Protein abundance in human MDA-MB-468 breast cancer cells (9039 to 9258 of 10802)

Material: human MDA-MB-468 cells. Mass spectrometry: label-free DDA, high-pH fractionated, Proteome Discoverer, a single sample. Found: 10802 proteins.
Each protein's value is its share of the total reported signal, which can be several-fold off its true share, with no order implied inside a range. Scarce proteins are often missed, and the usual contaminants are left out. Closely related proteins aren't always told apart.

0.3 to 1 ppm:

| Gene name | Protein name |
| --- | --- |
| ABCA3 | Phospholipid-transporting ATPase ABCA3 |
| ABHD13 | Protein ABHD13 |
| AEN | Apoptosis-enhancing nuclease |
| AFAP1L1 | Actin filament-associated protein 1-like 1 |
| AFMID | Kynurenine formamidase |
| AGPAT4 | 1-acyl-sn-glycerol-3-phosphate acyltransferase delta |
| AGT | Angiotensinogen |
| AKIRIN1 | Akirin-1 |
| AKR7A3 | Aldo-keto reductase family 7 member A3 |
| ALG10 | Dol-P-Glc:Glc(2)Man(9)GlcNAc(2)-PP-Dol alpha-1,2-glucosyltransferase |
| AMPD3 | AMP deaminase 3 |
| ANKRD49 | Ankyrin repeat domain-containing protein 49 |
| ANXA8 | Annexin A8 |
| APBB2 | Amyloid beta precursor protein binding family B member 2 |
| AREL1 | Apoptosis-resistant E3 ubiquitin protein ligase 1 |
| ARHGAP22 | Rho GTPase-activating protein 22 |
| ARHGEF19 | Rho guanine nucleotide exchange factor 19 |
| ARL13B | ADP-ribosylation factor-like protein 13B |
| ARL4A | ADP-ribosylation factor-like protein 4A |
| ARSK | Arylsulfatase K |
| ASCL2 | Achaete-scute homolog 2 |
| ATP10A | Phospholipid-transporting ATPase VA |
| ATRAID | All-trans retinoic acid-induced differentiation factor |
| ATXN7L2 | Ataxin-7-like protein 2 |
| B4GALT4 | Beta-1,4-galactosyltransferase 4 |
| BASP1 | Brain acid soluble protein 1 |
| BBS4 | BBSome complex member BBS4 |
| BTN3A3 | Butyrophilin subfamily 3 member A3 |
| C19orf12 | Protein C19orf12 |
| C2orf15 | Uncharacterized protein C2orf15 |
| C2orf42 | Uncharacterized protein C2orf42 |
| C4orf33 | UPF0462 protein C4orf33 |
| CA4 | Carbonic anhydrase 4 |
| CACNB3 | Voltage-dependent L-type calcium channel subunit beta-3 |
| CAPN9 | Calpain-9 |
| CARD8 | Caspase recruitment domain-containing protein 8 |
| CASTOR1 | Cytosolic arginine sensor for mTORC1 subunit 1 |
| CBARP | Voltage-dependent calcium channel beta subunit-associated regulatory protein |
| CD302 | CD302 antigen |
| CDA | Cytidine deaminase |
| CDCA4 | Cell division cycle-associated protein 4 |
| CDK2AP1 | Cyclin-dependent kinase 2-associated protein 1 |
| CEBPG | CCAAT/enhancer-binding protein gamma |
| CEP104 | Centrosomal protein of 104 kDa |
| CEP128 | Centrosomal protein of 128 kDa |
| CHN2 | Beta-chimaerin |
| CHST7 | Carbohydrate sulfotransferase 7 |
| CKLF | Chemokine-like factor |
| CLCN2 | Chloride channel protein 2 |
| CLDN23 | Claudin-23 |
| COLGALT2 | Procollagen galactosyltransferase 2 |
| COX7C | Cytochrome c oxidase subunit 7C, mitochondrial |
| CPNE7 | Copine-7 |
| CRACR2B | EF-hand calcium-binding domain-containing protein 4A |
| CREBZF | CREB/ATF bZIP transcription factor |
| CRYBB1 | Beta-crystallin B1 |
| CSF2RA | Granulocyte-macrophage colony-stimulating factor receptor subunit alpha |
| CYP1A1 | Cytochrome P450 1A1 |
| DBF4 | Protein DBF4 homolog A |
| DDC | Aromatic-L-amino-acid decarboxylase |
| DENND5B | DENN domain-containing protein 5B |
| DTNA | Dystrobrevin alpha |
| E4F1 | Transcription factor E4F1 |
| EHD3 | EH domain-containing protein 3 |
| EMC9 | ER membrane protein complex subunit 9 |
| FAAP20 | Fanconi anemia core complex-associated protein 20 |
| FABP7 | Fatty acid-binding protein, brain |
| FAM171B | Protein FAM171B |
| FAM200C | Protein FAM200C |
| FAM219B | Protein FAM219B |
| FASTK | Fas-activated serine/threonine kinase |
| FBXW4 | F-box/WD repeat-containing protein 4 |
| FIGN | Fidgetin |
| FLRT2 | Leucine-rich repeat transmembrane protein FLRT2 |
| FRS2 | Fibroblast growth factor receptor substrate 2 |
| FZD7 | Frizzled-7 |
| GALNT16 | Polypeptide N-acetylgalactosaminyltransferase 16 |
| GLS2 | Glutaminase liver isoform, mitochondrial |
| H1-6 | Histone H1t |
| HGFAC | Hepatocyte growth factor activator serine protease |
| HIGD2A | HIG1 domain family member 2A, mitochondrial |
| HIVEP2 | Transcription factor HIVEP2 |
| HMGXB3 | HMG domain-containing protein 3 |
| HOXA13 | Homeobox protein Hox-A13 |
| HSD3B7 | 3 beta-hydroxysteroid dehydrogenase type 7 |
| IFI44 | Interferon-induced protein 44 |
| IL13RA2 | Interleukin-13 receptor subunit alpha-2 |
| INPP5E | Phosphatidylinositol polyphosphate 5-phosphatase type IV |
| IRAG2 | Inositol 1,4,5-triphosphate receptor associated 2 |
| ISL2 | Insulin gene enhancer protein ISL-2 |
| ITPKA | Inositol-trisphosphate 3-kinase A |
| JDP2 | Jun dimerization protein 2 |
| JMJD8 | JmjC domain-containing protein 8 |
| KATNBL1 | KATNB1-like protein 1 |
| KBTBD7 | Kelch repeat and BTB domain-containing protein 7 |
| KMT2E | Inactive histone-lysine N-methyltransferase 2E |
| LCORL | Ligand-dependent nuclear receptor corepressor-like protein |
| LCP2 | Lymphocyte cytosolic protein 2 |
| LIFR | Leukemia inhibitory factor receptor |
| LMBR1 | Limb region 1 protein homolog |
| LOXL2 | Lysyl oxidase homolog 2 |
| LRRCC1 | Leucine-rich repeat and coiled-coil domain-containing protein 1 |
| MAGEC1 | Melanoma-associated antigen C1 |
| MAN1C1 | Mannosyl-oligosaccharide 1,2-alpha-mannosidase IC |
| MDFIC | MyoD family inhibitor domain-containing protein |
| MED22 | Mediator of RNA polymerase II transcription subunit 22 |
| MFAP3 | Microfibril-associated glycoprotein 3 |
| MIER3 | Mesoderm induction early response protein 3 |
| MPDU1 | Mannose-P-dolichol utilization defect 1 protein |
| MPPE1 | Metallophosphoesterase 1 |
| MSANTD4 | Myb/SANT-like DNA-binding domain-containing protein 4 |
| MSRB3 | Methionine-R-sulfoxide reductase B3 |
| MYC | Myc proto-oncogene protein |
| MYNN | Myoneurin |
| MYOM2 | Myomesin-2 |
| MYRIP | Rab effector MyRIP |
| MZT2A | Mitotic-spindle organizing protein 2A |
| NAALAD2 | N-acetylated-alpha-linked acidic dipeptidase 2 |
| NANOS1 | Nanos homolog 1 |
| NOS3 | Nitric oxide synthase 3 |
| NPHP4 | Nephrocystin-4 |
| NR4A3 | Nuclear receptor subfamily 4 group A member 3 |
| NUDT11 | Diphosphoinositol polyphosphate phosphohydrolase 3-beta |
| OAS2 | 2'-5'-oligoadenylate synthase 2 |
| OSMR | Oncostatin-M-specific receptor subunit beta |
| PARD6A | Partitioning defective 6 homolog alpha |
| PDGFRB | Platelet-derived growth factor receptor beta |
| PGGHG | Protein-glucosylgalactosylhydroxylysine glucosidase |
| PKLR | Pyruvate kinase PKLR |
| PLCE1 | 1-phosphatidylinositol 4,5-bisphosphate phosphodiesterase epsilon-1 |
| PLCXD1 | PI-PLC X domain-containing protein 1 |
| PLEKHA8 | Pleckstrin homology domain-containing family A member 8 |
| PLPP1 | Phospholipid phosphatase 1 |
| PLSCR4 | Phospholipid scramblase 4 |
| POLQ | DNA polymerase theta |
| POMT2 | Protein O-mannosyl-transferase 2 |
| PPP2R2D | Serine/threonine-protein phosphatase 2A 55 kDa regulatory subunit B delta isoform |
| PPP2R3B | Serine/threonine-protein phosphatase 2A regulatory subunit B'' subunit beta |
| PREX1 | Phosphatidylinositol 3,4,5-trisphosphate-dependent Rac exchanger 1 protein |
| PRRX2 | Paired mesoderm homeobox protein 2 |
| PSEN2 | Presenilin-2 |
| PXDC1 | PX domain-containing protein 1 |
| RAB11FIP4 | Rab11 family-interacting protein 4 |
| RAB15 | Ras-related protein Rab-15 |
| RAD9A | Cell cycle checkpoint control protein RAD9A |
| RANBP17 | Ran-binding protein 17 |
| REEP6 | Receptor expression-enhancing protein 6 |
| RHOB | Rho-related GTP-binding protein RhoB |
| RHOBTB3 | Rho-related BTB domain-containing protein 3 |
| RIC8B | Chaperone Ric-8B |
| RILP | Rab-interacting lysosomal protein |
| RIMS3 | Regulating synaptic membrane exocytosis protein 3 |
| RNF223 | RING finger protein 223 |
| SDHAF1 | Succinate dehydrogenase assembly factor 1, mitochondrial |
| SEC14L4 | SEC14-like protein 4 |
| SETDB2 | Histone-lysine N-methyltransferase SETDB2 |
| SFR1 | Swi5-dependent recombination DNA repair protein 1 homolog |
| SHROOM4 | Protein Shroom4 |
| SLC22A5 | Organic cation/carnitine transporter 2 |
| SLC25A23 | Mitochondrial adenyl nucleotide antiporter SLC25A23 |
| SLC25A26 | Mitochondrial S-adenosylmethionine carrier protein |
| SLC2A3 | Solute carrier family 2, facilitated glucose transporter member 3 |
| SLC39A7 | Zinc transporter SLC39A7 |
| SLC52A3 | Solute carrier family 52, riboflavin transporter, member 3 |
| SNX10 | Sorting nexin-10 |
| SPRED2 | Sprouty-related, EVH1 domain-containing protein 2 |
| SPRY2 | Protein sprouty homolog 2 |
| SSBP3 | Single-stranded DNA-binding protein 3 |
| STK36 | Serine/threonine-protein kinase 36 |
| STRIP2 | Striatin-interacting protein 2 |
| TAB3 | TGF-beta-activated kinase 1 and MAP3K7-binding protein 3 |
| TBRG1 | Transforming growth factor beta regulator 1 |
| TCAIM | T-cell activation inhibitor, mitochondrial |
| TCF7 | Transcription factor 7 |
| TESC | Calcineurin B homologous protein 3 |
| TIMP3 | Metalloproteinase inhibitor 3 |
| TM2D3 | TM2 domain-containing protein 3 |
| TMEM129 | E3 ubiquitin-protein ligase TM129 |
| TMEM143 | Transmembrane protein 143 |
| TMEM208 | Transmembrane protein 208 |
| TMEM256 | Transmembrane protein 256 |
| TMEM38B | Trimeric intracellular cation channel type B |
| TMEM39A | Transmembrane protein 39A |
| TMPRSS13 | Transmembrane protease serine 13 |
| TMTC2 | Protein O-mannosyl-transferase TMTC2 |
| TNFAIP8L1 | Tumor necrosis factor alpha-induced protein 8-like protein 1 |
| TOMM6 | Mitochondrial import receptor subunit TOM6 homolog |
| TPRA1 | Transmembrane protein adipocyte-associated 1 |
| TRAF3IP1 | TRAF3-interacting protein 1 |
| TRAM2 | Translocating chain-associated membrane protein 2 |
| TRMO | tRNA (adenine(37)-N6)-methyltransferase |
| TRMT12 | tRNA wybutosine-synthesizing protein 2 homolog |
| TSPYL2 | Testis-specific Y-encoded-like protein 2 |
| TSTD2 | Thiosulfate sulfurtransferase/rhodanese-like domain-containing protein 2 |
| UBXN11 | UBX domain-containing protein 11 |
| UNC5A | Netrin receptor UNC5A |
| USB1 | U6 snRNA phosphodiesterase 1 |
| UTP14C | U3 small nucleolar RNA-associated protein 14 homolog C |
| VWA2 | von Willebrand factor A domain-containing protein 2 |
| WIPF3 | WAS/WASL-interacting protein family member 3 |
| YIPF2 | Protein YIPF2 |
| ZBTB3 | Zinc finger and BTB domain-containing protein 3 |
| ZBTB41 | Zinc finger and BTB domain-containing protein 41 |
| ZBTB45 | Zinc finger and BTB domain-containing protein 45 |
| ZC3H12C | Probable ribonuclease ZC3H12C |
| ZNF165 | Zinc finger protein 165 |
| ZNF227 | Zinc finger protein 227 |
| ZNF235 | Zinc finger protein 235 |
| ZNF236 | Zinc finger protein 236 |
| ZNF304 | Zinc finger protein 304 |
| ZNF331 | Zinc finger protein 331 |
| ZNF414 | Zinc finger protein 414 |
| ZNF496 | Zinc finger protein 496 |
| ZNF518B | Zinc finger protein 518B |
| ZNF551 | Zinc finger protein 551 |
| ZNF675 | Zinc finger protein 675 |
| ZNF684 | Zinc finger protein 684 |
| ZNF701 | Zinc finger protein 701 |
| ZNF823 | Zinc finger protein 823 |
| ZSCAN2 | Zinc finger and SCAN domain-containing protein 2 |